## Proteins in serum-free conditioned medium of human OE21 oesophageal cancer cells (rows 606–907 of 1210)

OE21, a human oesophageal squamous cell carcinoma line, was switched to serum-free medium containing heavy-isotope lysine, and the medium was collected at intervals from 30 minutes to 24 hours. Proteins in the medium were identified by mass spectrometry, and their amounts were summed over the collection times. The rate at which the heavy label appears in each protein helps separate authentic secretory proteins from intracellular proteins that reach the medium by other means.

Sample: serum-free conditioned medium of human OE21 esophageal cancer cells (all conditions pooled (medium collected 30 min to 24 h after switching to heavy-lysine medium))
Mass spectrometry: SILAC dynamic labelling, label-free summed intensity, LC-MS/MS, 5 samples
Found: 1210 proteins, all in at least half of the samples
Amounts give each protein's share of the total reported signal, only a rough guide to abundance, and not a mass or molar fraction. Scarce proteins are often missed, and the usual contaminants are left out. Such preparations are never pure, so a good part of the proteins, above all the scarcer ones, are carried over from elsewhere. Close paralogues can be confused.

MACF1 (Microtubule-actin cross-linking factor 1, isoforms 1/2/3/4/5): 0.018%, usual location: cytoplasm and cytoskeleton; PSMC3 (26S proteasome regulatory subunit 6A): 0.018%, usual location: cytoplasm and nucleus; BANF1 (Barrier-to-autointegration factor): 0.018%, usual location: nucleus and chromosome; NCBP1 (Nuclear cap-binding protein subunit 1): 0.017%, usual location: nucleus and cytoplasm; PRMT5 (Protein arginine N-methyltransferase 5): 0.017%, usual location: cytoplasm and nucleus; XPO1 (Exportin-1): 0.017%, usual location: cytoplasm and nucleus; AKR1C2 (Aldo-keto reductase family 1 member C2): 0.017%, usual location: cytoplasm and cytosol; CLIP1 (CAP-Gly domain-containing linker protein 1): 0.017%, usual location: cytoplasm and cytoskeleton; BOLA2 (BolA-like protein 2): 0.017%, usual location: cytoplasm and nucleus; ABCF1 (ATP-binding cassette sub-family F member 1): 0.017%, usual location: cytoplasm and nucleus; FXR1 (RNA-binding protein FXR1): 0.017%, usual location: cytoplasm and cytoplasmic ribonucleoprotein granule; AHCY (Adenosylhomocysteinase): 0.017%, usual location: cytoplasm and melanosome; PSMC5 (26S proteasome regulatory subunit 8): 0.017%, usual location: cytoplasm and nucleus; PPCS (Phosphopantothenate--cysteine ligase): 0.017%; PSME3 (Proteasome activator complex subunit 3): 0.017%, usual location: nucleus and cytoplasm; SF3B4 (Splicing factor 3B subunit 4): 0.017%, usual location: nucleus; SMC4 (Structural maintenance of chromosomes protein 4): 0.017%, usual location: nucleus and cytoplasm; CAPN1 (Calpain-1 catalytic subunit): 0.016%, usual location: cytoplasm and cell membrane; DTYMK (Thymidylate kinase): 0.016%; NOP2 (28S rRNA (cytosine(4447)-C(5))-methyltransferase): 0.016%, usual location: nucleus and nucleolus; CAND1 (Cullin-associated NEDD8-dissociated protein 1): 0.016%, usual location: cytoplasm and nucleus; GCLM (Glutamate--cysteine ligase regulatory subunit): 0.016%; DHX9 (ATP-dependent RNA helicase A): 0.016%, usual location: nucleus and nucleoplasm; PHF6 (PHD finger protein 6): 0.016%, usual location: nucleus and nucleolus; PSMC1 (26S proteasome regulatory subunit 4): 0.016%, usual location: cytoplasm and nucleus; NSUN2 (RNA cytosine C(5)-methyltransferase NSUN2): 0.016%, usual location: nucleus and nucleolus.
TATDN1 (Deoxyribonuclease TATDN1): 0.016%, usual location: nucleus; ELOB (Elongin-B): 0.016%, usual location: nucleus; TBL1XR1/TBL1X (F-box-like/WD repeat-containing protein TBL1XR1): 0.016%, usual location: nucleus; CD2AP (CD2-associated protein): 0.016%, usual location: cytoplasm and cytoskeleton; LBR (Delta(14)-sterol reductase LBR): 0.016%, usual location: nucleus and endoplasmic reticulum; COPZ1 (Coatomer subunit zeta-1): 0.016%, usual location: cytoplasm and Golgi; PSMA5 (Proteasome subunit alpha type-5): 0.016%, usual location: cytoplasm and nucleus; LUC7L3 (Luc7-like protein 3): 0.016%, usual location: nucleus; SCFD1 (Sec1 family domain-containing protein 1): 0.016%, usual location: cytoplasm and endoplasmic reticulum; BAIAP2L1 (BAR/IMD domain-containing adapter protein 2-like 1): 0.016%, usual location: cytoplasm and cytoskeleton; SERPINH1 (Serpin H1): 0.016%, usual location: endoplasmic reticulum; SNRNP200 (U5 small nuclear ribonucleoprotein 200 kDa helicase): 0.016%, usual location: nucleus; WARS1 (Tryptophan--tRNA ligase, cytoplasmic): 0.016%, usual location: cytoplasm; GRWD1 (Glutamate-rich WD repeat-containing protein 1): 0.016%, usual location: nucleus and nucleolus; MSH2 (DNA mismatch repair protein Msh2): 0.015%, usual location: nucleus and chromosome; CPNE3 (Copine-3): 0.015%, usual location: nucleus and cytoplasm; SNX6 (Sorting nexin-6): 0.015%, usual location: early endosome and early endosome membrane; DFFA (DNA fragmentation factor subunit alpha): 0.015%, usual location: cytoplasm; EIF4E (Eukaryotic translation initiation factor 4E): 0.015%, usual location: cytoplasm and p-body; G3BP2 (Ras GTPase-activating protein-binding protein 2): 0.015%, usual location: cytoplasm and stress granule; SEPTIN2 (Septin-2): 0.015%, usual location: cytoplasm and cytoskeleton; PSMB6 (Proteasome subunit beta type-6): 0.015%, usual location: cytoplasm and nucleus; UFM1 (Ubiquitin-fold modifier 1): 0.015%, usual location: nucleus and cytoplasm; PFDN4 (Prefoldin subunit 4): 0.015%, usual location: nucleus and cytoplasm; PPP4R3A (Serine/threonine-protein phosphatase 4 regulatory subunit 3A): 0.015%, usual location: cytoplasm and cytoskeleton; SRSF11 (Serine/arginine-rich splicing factor 11): 0.015%, usual location: nucleus.
AIP (AH receptor-interacting protein): 0.015%, usual location: cytoplasm; AIFM1 (Apoptosis-inducing factor 1, mitochondrial): 0.015%, usual location: mitochondrion and cytoplasm; MYL1/MYL3 (Myosin light chain 1/3, skeletal muscle isoform): 0.015%; EEA1 (Early endosome antigen 1): 0.015%, usual location: cytoplasm and early endosome membrane; SMAP (Small acidic protein): 0.015%; DNAJC7 (DnaJ homolog subfamily C member 7): 0.015%, usual location: cytoplasm and nucleus; PSMD14 (26S proteasome non-ATPase regulatory subunit 14): 0.015%; PRPF40A (Pre-mRNA-processing factor 40 homolog A): 0.015%, usual location: nucleus; ARPC4 (Actin-related protein 2/3 complex subunit 4): 0.015%, usual location: cytoplasm and cytoskeleton; YWHAQ (14-3-3 protein theta): 0.014%, usual location: cytoplasm; LDHB (L-lactate dehydrogenase B chain): 0.014%, usual location: cytoplasm and mitochondrion; PSMD9 (26S proteasome non-ATPase regulatory subunit 9): 0.014%; RPS18 (Small ribosomal subunit protein uS13): 0.014%, usual location: cytoplasm; COPG1 (Coatomer subunit gamma-1): 0.014%, usual location: cytoplasm and Golgi; SNRPA (U1 small nuclear ribonucleoprotein A): 0.014%, usual location: nucleus; RPA2 (Replication protein A 32 kDa subunit): 0.014%, usual location: nucleus and pml body; HYPK (Huntingtin-interacting protein K): 0.014%, usual location: nucleus and cytoplasm; CCDC6 (Coiled-coil domain-containing protein 6): 0.014%, usual location: cytoplasm and cytoskeleton; UBE2I (SUMO-conjugating enzyme UBC9): 0.014%, usual location: nucleus and cytoplasm; PSMD13 (26S proteasome non-ATPase regulatory subunit 13): 0.014%; ATP1A1/ATP1A3/ATP1A2 (Sodium/potassium-transporting ATPase subunit alpha-1): 0.014%, usual location: cell membrane and basolateral cell membrane; TJP1 (Tight junction protein 1): 0.014%, usual location: cell membrane and cell junction; DIP2B (Disco-interacting protein 2 homolog B): 0.014%, usual location: cell projection and dendrite; SEPHS1 (Selenide, water dikinase 1): 0.014%, usual location: cell membrane and nucleus; XPO5 (Exportin-5): 0.014%, usual location: nucleus and cytoplasm; KPNA2 (Importin subunit alpha-1): 0.014%, usual location: cytoplasm and nucleus.
UFD1 (Ubiquitin recognition factor in ER-associated degradation protein 1): 0.014%, usual location: nucleus and cytoplasm; LIMA1 (LIM domain and actin-binding protein 1): 0.014%, usual location: cytoplasm and cell junction; SEPTIN10 (Septin-10): 0.014%, usual location: cytoplasm and cytoskeleton; ELAVL1 (ELAV-like protein 1): 0.013%, usual location: cytoplasm and nucleus; ENAH (Protein enabled homolog): 0.013%, usual location: cytoplasm and cytoskeleton; DHX36 (ATP-dependent DNA/RNA helicase DHX36): 0.013%, usual location: nucleus and cytoplasm; SMC2 (Structural maintenance of chromosomes protein 2): 0.013%, usual location: nucleus and cytoplasm; TFG (Protein TFG): 0.013%, usual location: endoplasmic reticulum; SMNDC1 (Survival of motor neuron-related-splicing factor 30): 0.013%, usual location: nucleus and cajal body; EIF3F (Eukaryotic translation initiation factor 3 subunit F): 0.013%, usual location: cytoplasm; EML4 (Echinoderm microtubule-associated protein-like 4): 0.013%, usual location: cytoplasm and cytoskeleton; SRSF5 (Serine/arginine-rich splicing factor 5): 0.013%, usual location: nucleus; CPSF6 (Cleavage and polyadenylation specificity factor subunit 6): 0.013%, usual location: nucleus and nucleoplasm; PPME1 (Protein phosphatase methylesterase 1): 0.013%; PPP1R8 (Nuclear inhibitor of protein phosphatase 1): 0.013%, usual location: nucleus and cytoplasm; EHD1 (EH domain-containing protein 1): 0.013%, usual location: recycling endosome membrane and early endosome membrane; ADIRF (Adipogenesis regulatory factor): 0.013%, usual location: nucleus; AP2M1 (AP-2 complex subunit mu): 0.013%, usual location: cell membrane and membrane; HDGFL3 (Hepatoma-derived growth factor-related protein 3): 0.013%, usual location: nucleus; MAP2K1 (Dual specificity mitogen-activated protein kinase kinase 1): 0.013%, usual location: cytoplasm and cytoskeleton; UPF1 (Regulator of nonsense transcripts 1): 0.013%, usual location: cytoplasm and p-body; SPAG7 (Sperm-associated antigen 7): 0.013%, usual location: nucleus; IGFBP7 (Insulin-like growth factor-binding protein 7): 0.013%, usual location: secreted; PHF5A (PHD finger-like domain-containing protein 5A): 0.013%, usual location: nucleus; RAB14 (Ras-related protein Rab-14): 0.013%, usual location: recycling endosome and early endosome membrane; CSNK1A1 (Casein kinase I isoform alpha): 0.013%, usual location: cytoplasm and cytoskeleton.
CUX1 (Homeobox protein cut-like 1): 0.013%, usual location: nucleus; PTPRF (Receptor-type tyrosine-protein phosphatase F): 0.012%, usual location: membrane; TWF1 (Twinfilin-1): 0.012%, usual location: cytoplasm and cytoskeleton; APP (Amyloid-beta precursor protein): 0.012%, usual location: cell membrane and membrane; MARCKSL1 (MARCKS-related protein): 0.012%, usual location: cytoplasm and cytoskeleton; COL1A1 (Collagen alpha-1(I) chain): 0.012%, usual location: secreted and extracellular space; CFAP20 (Cilia- and flagella-associated protein 20): 0.012%, usual location: nucleus and cytoplasm; PSMD12 (26S proteasome non-ATPase regulatory subunit 12): 0.012%; ALDH9A1 (4-trimethylaminobutyraldehyde dehydrogenase): 0.012%, usual location: cytoplasm and cytosol; RALY (RNA-binding protein Raly): 0.012%, usual location: nucleus; CRK (Adapter molecule crk): 0.012%, usual location: cytoplasm and cell membrane; PPP1R2/PPP1R2B (Protein phosphatase inhibitor 2): 0.012%; CAPN2 (Calpain-2 catalytic subunit): 0.012%, usual location: cytoplasm and cell membrane; RAMAC (RNA guanine-N7 methyltransferase activating subunit): 0.012%, usual location: nucleus; H2AC14/H2AC12/H2AJ/… (Histone H2A type 1-J): 0.012%, usual location: nucleus and chromosome; VPS35 (Vacuolar protein sorting-associated protein 35): 0.012%, usual location: cytoplasm and membrane; HDAC2 (Histone deacetylase 2): 0.012%, usual location: nucleus and cytoplasm; ECPAS (Proteasome adapter and scaffold protein ECM29): 0.012%, usual location: endoplasmic reticulum and endosome; MESD (LRP chaperone MESD): 0.012%, usual location: endoplasmic reticulum; SART1 (U4/U6.U5 tri-snRNP-associated protein 1): 0.012%, usual location: nucleus; BASP1 (Brain acid soluble protein 1): 0.012%, usual location: cell membrane and cell projection; PIR (Pirin): 0.012%, usual location: nucleus and cytoplasm; ACTN1 (Alpha-actinin-1): 0.012%, usual location: cytoplasm and cytoskeleton; LRRC40 (Leucine-rich repeat-containing protein 40): 0.011%; ZNF207 (BUB3-interacting and GLEBS motif-containing protein ZNF207): 0.011%, usual location: nucleus and chromosome; CKMT1A (Creatine kinase U-type, mitochondrial): 0.011%, usual location: mitochondrion.
DBN1 (Drebrin): 0.011%, usual location: cytoplasm and cell projection; SPAG9 (C-Jun-amino-terminal kinase-interacting protein 4): 0.011%, usual location: cytoplasm and perinuclear region; TRIR (Telomerase RNA component interacting RNase): 0.011%; LRRC59 (Leucine-rich repeat-containing protein 59): 0.011%, usual location: microsome membrane and endoplasmic reticulum; ELOC (Elongin-C): 0.011%, usual location: nucleus; ENSA (Alpha-endosulfine): 0.011%, usual location: cytoplasm; PTHLH (Parathyroid hormone-related protein): 0.011%, usual location: secreted and cytoplasm; CLINT1 (Clathrin interactor 1): 0.011%, usual location: cytoplasm and perinuclear region; HMGA2 (High mobility group protein HMGI-C): 0.011%, usual location: nucleus; IST1 (IST1 homolog): 0.011%, usual location: cytoplasmic vesicle and cytoplasm; DDX19A/DDX19B (ATP-dependent RNA helicase DDX19A): 0.011%, usual location: cytoplasm and nucleus; RAD50 (DNA repair protein RAD50): 0.011%, usual location: nucleus and chromosome; LPP (Lipoma-preferred partner): 0.011%, usual location: nucleus and cytoplasm; QARS1 (Glutamine--tRNA ligase): 0.011%, usual location: cytoplasm and cytosol; DENR (Density-regulated protein): 0.011%, usual location: cytoplasm; TIAL1 (Nucleolysin TIAR): 0.011%, usual location: nucleus and cytoplasm; PITPNB (Phosphatidylinositol transfer protein beta isoform): 0.011%, usual location: Golgi and endoplasmic reticulum; AP2B1 (AP-2 complex subunit beta): 0.011%, usual location: cell membrane and membrane; PLAU (Urokinase-type plasminogen activator): 0.011%, usual location: secreted; IGFBP2 (Insulin-like growth factor-binding protein 2): 0.011%, usual location: secreted; PSMD7 (26S proteasome non-ATPase regulatory subunit 7): 0.011%; DDI2 (Protein DDI1 homolog 2): 0.011%, usual location: cytoplasm and cytosol; TTLL12 (Tubulin--tyrosine ligase-like protein 12): 0.01%, usual location: cytoplasm and midbody; USP10 (Ubiquitin carboxyl-terminal hydrolase 10): 0.01%, usual location: cytoplasm and nucleus; DDX39B (Spliceosome RNA helicase DDX39B): 0.01%, usual location: nucleus and cytoplasm; ACIN1 (Apoptotic chromatin condensation inducer in the nucleus): 0.01%, usual location: nucleus and nucleoplasm.
STAMBP (STAM-binding protein): 0.01%, usual location: nucleus and membrane; SF3A2 (Splicing factor 3A subunit 2): 0.01%, usual location: nucleus; BAIAP2 (BAR/IMD domain-containing adapter protein 2): 0.01%, usual location: cytoplasm and membrane; PRRC2C (Protein PRRC2C): 0.01%, usual location: cytoplasm and stress granule; CDH1 (Cadherin-1): 0.01%, usual location: cell junction and adherens junction; TMOD3 (Tropomodulin-3): 0.01%, usual location: cytoplasm and cytoskeleton; RBM12 (RNA-binding protein 12): 0.01%, usual location: nucleus; PSMB1 (Proteasome subunit beta type-1): 0.01%, usual location: cytoplasm and nucleus; PLOD3 (Multifunctional procollagen lysine hydroxylase and glycosyltransferase LH3): 0.0099%, usual location: rough endoplasmic reticulum and endoplasmic reticulum; GSTM3 (Glutathione S-transferase Mu 3): 0.0099%, usual location: cytoplasm; ACBD3 (Golgi resident protein GCP60): 0.0099%, usual location: Golgi and mitochondrion; MAT2A (S-adenosylmethionine synthase isoform type-2): 0.0099%; RPL30 (Large ribosomal subunit protein eL30): 0.0098%, usual location: cytoplasm; NAA15 (N-alpha-acetyltransferase 15, NatA auxiliary subunit): 0.0097%, usual location: cytoplasm and nucleus; FBL (rRNA 2'-O-methyltransferase fibrillarin): 0.0097%, usual location: nucleus and nucleolus; PFDN1 (Prefoldin subunit 1): 0.0096%; CPNE1 (Copine-1): 0.0096%, usual location: nucleus and cytoplasm; FLII (Protein flightless-1 homolog): 0.0096%, usual location: nucleus and cytoplasm; SHTN1 (Shootin-1): 0.0095%, usual location: perikaryon and cell projection; UPP1 (Uridine phosphorylase 1): 0.0095%; SNRPF (Small nuclear ribonucleoprotein F): 0.0095%, usual location: cytoplasm and cytosol; ODC1 (Ornithine decarboxylase): 0.0094%; GBP6 (Guanylate-binding protein 6): 0.0094%, usual location: cytoplasmic vesicle; ZNRD2 (Protein ZNRD2): 0.0093%, usual location: cytoplasm; CSE1L (Exportin-2): 0.0092%, usual location: cytoplasm and nucleus; IGBP1 (Immunoglobulin-binding protein 1): 0.0091%, usual location: cytoplasm.
ETFB (Electron transfer flavoprotein subunit beta): 0.009%, usual location: mitochondrion; PURA (Transcriptional activator protein Pur-alpha): 0.009%, usual location: nucleus; PPP5C (Serine/threonine-protein phosphatase 5): 0.009%, usual location: nucleus and cytoplasm; PDCD6IP (Programmed cell death 6-interacting protein): 0.0089%, usual location: cytoplasm and cytosol; ANK3 (Ankyrin-3): 0.0089%, usual location: cytoplasm and cytoskeleton; PDIA6 (Protein disulfide-isomerase A6): 0.0089%, usual location: endoplasmic reticulum and cell membrane; SH3GL1 (Endophilin-A2): 0.0089%, usual location: cytoplasm and early endosome membrane; NUDT21 (Cleavage and polyadenylation specificity factor subunit 5): 0.0088%, usual location: nucleus and cytoplasm; DPYSL3 (Dihydropyrimidinase-related protein 3): 0.0088%, usual location: cytoplasm and cell projection; GTF2F1 (General transcription factor IIF subunit 1): 0.0087%, usual location: nucleus; PSPC1 (Paraspeckle component 1): 0.0087%, usual location: nucleus and nucleolus; ADD1 (Alpha-adducin): 0.0087%, usual location: cytoplasm and cytoskeleton; GANAB (Neutral alpha-glucosidase AB): 0.0086%, usual location: endoplasmic reticulum and Golgi; CTNND1 (Catenin delta-1): 0.0086%, usual location: cell junction and adherens junction; GTF2I (General transcription factor II-I): 0.0085%, usual location: cytoplasm and nucleus; TXNDC5 (Thioredoxin domain-containing protein 5): 0.0085%, usual location: endoplasmic reticulum; PFDN2 (Prefoldin subunit 2): 0.0085%, usual location: nucleus and cytoplasm; CWC27 (Spliceosome-associated protein CWC27 homolog): 0.0084%, usual location: nucleus; DPYSL2 (Dihydropyrimidinase-related protein 2): 0.0084%, usual location: cytoplasm and cytosol; PDCD5 (Programmed cell death protein 5): 0.0084%; HEBP1 (Heme-binding protein 1): 0.0084%, usual location: cytoplasm; XRN2 (5'-3' exoribonuclease 2): 0.0083%, usual location: nucleus and nucleolus; RANBP3 (Ran-binding protein 3): 0.0083%, usual location: cytoplasm and nucleus; CARS1 (Cysteine--tRNA ligase, cytoplasmic): 0.0082%, usual location: cytoplasm; STK26 (Serine/threonine-protein kinase 26): 0.0082%, usual location: cytoplasm and Golgi; PRPF38B (Pre-mRNA-splicing factor 38B): 0.0082%, usual location: nucleus.
PHLDA1 (Pleckstrin homology-like domain family A member 1): 0.008%, usual location: cytoplasm and cytoplasmic vesicle; AK1 (Adenylate kinase isoenzyme 1): 0.008%, usual location: cytoplasm; TSC22D1 (TSC22 domain family protein 1): 0.008%, usual location: cytoplasm and nucleus; GPC1 (Glypican-1): 0.008%, usual location: cell membrane and endosome; PQBP1 (Polyglutamine-binding protein 1): 0.008%, usual location: nucleus and cytoplasmic granule; PSMA4 (Proteasome subunit alpha type-4): 0.008%, usual location: cytoplasm and nucleus; ITGA2 (Integrin alpha-2): 0.0079%, usual location: membrane; PPL (Periplakin): 0.0079%, usual location: cell junction and desmosome; MCM5 (DNA replication licensing factor MCM5): 0.0079%, usual location: nucleus and chromosome; SLC4A1AP (Kanadaptin): 0.0079%, usual location: nucleus and cytoplasm; ARGLU1 (Arginine and glutamate-rich protein 1): 0.0079%, usual location: nucleus and chromosome; VPS4B (Vacuolar protein sorting-associated protein 4B): 0.0079%, usual location: late endosome membrane; METAP1 (Methionine aminopeptidase 1): 0.0079%, usual location: cytoplasm; EFHD2 (EF-hand domain-containing protein D2): 0.0078%, usual location: membrane raft; ESD (S-formylglutathione hydrolase): 0.0078%, usual location: cytoplasm and cytoplasmic vesicle; RBMS1/RBMS3 (RNA-binding motif, single-stranded-interacting protein 1): 0.0078%, usual location: nucleus; HSPA9 (Stress-70 protein, mitochondrial): 0.0078%, usual location: mitochondrion and nucleus; UNC45A (Protein unc-45 homolog A): 0.0077%, usual location: cytoplasm and perinuclear region; CAMK2D (Calcium/calmodulin-dependent protein kinase type II subunit delta): 0.0077%, usual location: cell membrane and sarcolemma; AP1B1 (AP-1 complex subunit beta-1): 0.0076%, usual location: Golgi and cytoplasmic vesicle; USP7 (Ubiquitin carboxyl-terminal hydrolase 7): 0.0076%, usual location: nucleus and cytoplasm; TUBB6 (Tubulin beta-6 chain): 0.0076%, usual location: cytoplasm and cytoskeleton; MAPK1 (Mitogen-activated protein kinase 1): 0.0076%, usual location: cytoplasm and cytoskeleton; TXLNA (Alpha-taxilin): 0.0075%; NMD3 (60S ribosomal export protein NMD3): 0.0075%, usual location: cytoplasm and nucleus; EFTUD2 (116 kDa U5 small nuclear ribonucleoprotein component): 0.0075%, usual location: nucleus.
ADISSP (Adipose-secreted signaling protein): 0.0074%, usual location: secreted; GPNMB (Transmembrane glycoprotein NMB): 0.0073%, usual location: cell membrane and melanosome membrane; SF3B5 (Splicing factor 3B subunit 5): 0.0072%, usual location: nucleus; GIPC1 (PDZ domain-containing protein GIPC1): 0.0072%, usual location: cytoplasm and membrane; SRSF4 (Serine/arginine-rich splicing factor 4): 0.0072%, usual location: nucleus; APRT (Adenine phosphoribosyltransferase): 0.0072%, usual location: cytoplasm; YTHDF2 (YTH domain-containing family protein 2): 0.0072%, usual location: cytoplasm and cytosol; MCRIP1 (Mapk-regulated corepressor-interacting protein 1): 0.0072%, usual location: nucleus and cytoplasm; TSN (Translin): 0.0072%, usual location: cytoplasm and nucleus; RANGAP1 (Ran GTPase-activating protein 1): 0.0072%, usual location: cytoplasm and nucleus; WBP4 (WW domain-binding protein 4): 0.0072%, usual location: nucleus; NSF (Vesicle-fusing ATPase): 0.007%, usual location: cytoplasm; NPM3 (Nucleoplasmin-3): 0.007%, usual location: nucleus and nucleolus; PCID2 (PCI domain-containing protein 2): 0.007%, usual location: cytoplasm and nucleus; FKBP2 (Peptidyl-prolyl cis-trans isomerase FKBP2): 0.007%, usual location: endoplasmic reticulum; UBXN7 (UBX domain-containing protein 7): 0.007%, usual location: nucleus; SCEL (Sciellin): 0.007%, usual location: cytoplasm and membrane; PKP3 (Plakophilin-3): 0.0069%, usual location: nucleus and cell junction; ADRM1 (Proteasomal ubiquitin receptor ADRM1): 0.0069%, usual location: cytoplasm and nucleus; RBM26 (RNA-binding protein 26): 0.0069%; GPI (Glucose-6-phosphate isomerase): 0.0068%, usual location: cytoplasm and secreted; EIF2B3 (Translation initiation factor eIF2B subunit gamma): 0.0068%, usual location: cytoplasm and cytosol; PHLDA2 (Pleckstrin homology-like domain family A member 2): 0.0068%, usual location: cytoplasm and membrane; PICALM (Phosphatidylinositol-binding clathrin assembly protein): 0.0068%, usual location: cell membrane and membrane; SMU1 (WD40 repeat-containing protein SMU1): 0.0068%, usual location: cytoplasm and nucleus; COPS3 (COP9 signalosome complex subunit 3): 0.0068%, usual location: cytoplasm and nucleus.
LAMB3 (Laminin subunit beta-3): 0.0068%, usual location: secreted and extracellular space; RPS9 (Small ribosomal subunit protein uS4): 0.0067%, usual location: cytoplasm and nucleus; NCKAP1 (Nck-associated protein 1): 0.0066%, usual location: cell membrane and cell projection; THUMPD3 (tRNA (guanine(6)-N(2))-methyltransferase THUMP3): 0.0066%, usual location: cytoplasm; VIM (Vimentin): 0.0065%, usual location: cytoplasm and cytoskeleton; LSM4 (U6 snRNA-associated Sm-like protein LSm4): 0.0065%, usual location: nucleus; PRPS1/PRPS2/PRPS1L1 (Ribose-phosphate pyrophosphokinase 1): 0.0065%; SRPK2 (SRSF protein kinase 2): 0.0065%, usual location: cytoplasm and nucleus; YWHAE (14-3-3 protein epsilon): 0.0064%, usual location: nucleus and cytoplasm; LAP3 (Cytosol aminopeptidase): 0.0064%, usual location: cytoplasm; MEPCE (7SK snRNA methylphosphate capping enzyme): 0.0064%, usual location: nucleus; UGP2 (UTP--glucose-1-phosphate uridylyltransferase): 0.0064%, usual location: cytoplasm; DSC2 (Desmocollin-2): 0.0064%, usual location: cell membrane and cell junction; NCBP2 (Nuclear cap-binding protein subunit 2): 0.0064%, usual location: nucleus and cytoplasm; PPWD1 (Peptidylprolyl isomerase domain and WD repeat-containing protein 1): 0.0064%, usual location: nucleus; ISOC1 (Isochorismatase domain-containing protein 1): 0.0064%; TBCB (Tubulin-folding cofactor B): 0.0064%, usual location: cytoplasm and cytoskeleton; ATF1/CREB1 (Cyclic AMP-dependent transcription factor ATF-1): 0.0064%, usual location: nucleus; STAU1 (Double-stranded RNA-binding protein Staufen homolog 1): 0.0063%, usual location: cytoplasm and rough endoplasmic reticulum; SRSF10 (Serine/arginine-rich splicing factor 10): 0.0063%, usual location: nucleus and cytoplasm; EIF2AK2 (Interferon-induced, double-stranded RNA-activated protein kinase): 0.0063%, usual location: cytoplasm and nucleus; SF3B6 (Splicing factor 3B subunit 6): 0.0063%, usual location: nucleus; CHMP5 (Charged multivesicular body protein 5): 0.0062%, usual location: cytoplasm and cytosol; TRIM25 (E3 ubiquitin/ISG15 ligase TRIM25): 0.0062%, usual location: cytoplasm and stress granule; ACP1 (Low molecular weight phosphotyrosine protein phosphatase): 0.0062%, usual location: cytoplasm; ATP6V1A (V-type proton ATPase catalytic subunit A): 0.0061%, usual location: cytoplasm and cytosol.
DLG1 (Disks large homolog 1): 0.0061%, usual location: cell membrane and basolateral cell membrane; NHLRC2 (NHL repeat-containing protein 2): 0.006%, usual location: cytoplasm and cytosol; CIRBP (Cold-inducible RNA-binding protein): 0.006%, usual location: nucleus and nucleoplasm; ADK (Adenosine kinase): 0.0059%, usual location: nucleus and cytoplasm; CPSF7 (Cleavage and polyadenylation specificity factor subunit 7): 0.0059%, usual location: nucleus and cytoplasm; PITHD1 (PITH domain-containing protein 1): 0.0059%, usual location: cytoplasm; NUP50 (Nuclear pore complex protein Nup50): 0.0059%, usual location: nucleus and nuclear pore complex; PLCD1 (1-phosphatidylinositol 4,5-bisphosphate phosphodiesterase delta-1): 0.0058%; ADSS2 (Adenylosuccinate synthetase isozyme 2): 0.0058%, usual location: cytoplasm and mitochondrion; MYH10 (Myosin-10): 0.0057%, usual location: cell projection and lamellipodium; RNF20 (E3 ubiquitin-protein ligase BRE1A): 0.0057%, usual location: nucleus; CTBP2 (C-terminal-binding protein 2): 0.0057%, usual location: nucleus and synapse; NRAS/KRAS/HRAS (GTPase NRas): 0.0057%, usual location: cell membrane and Golgi; RAC1/RAC3/RAC2 (Ras-related C3 botulinum toxin substrate 1): 0.0057%, usual location: cell membrane and melanosome; BICD2 (Protein bicaudal D homolog 2): 0.0057%, usual location: Golgi and cytoplasm; AP2A1 (AP-2 complex subunit alpha-1): 0.0057%, usual location: cell membrane and membrane.